# GLYMA_01G026700, Aminotran_1_2 domain-containing protein, Glycine max

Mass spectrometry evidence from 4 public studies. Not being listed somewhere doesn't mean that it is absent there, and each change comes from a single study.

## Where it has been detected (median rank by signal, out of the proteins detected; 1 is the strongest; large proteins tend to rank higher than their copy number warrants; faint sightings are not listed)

- leaf; #95 of 1800 (3 studies, 76 to 120)
- leaf (Glycine max with Tetranychus urticae); #68 of 840 (1 study)
- root; #920 of 5500 (1 study)

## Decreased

- roots including hypocotyl of 4-day-old soybean seedlings, flooding-tolerant mutant line; flooding (2 days) vs non-flooded, in mutant line: 1.6x (n=3)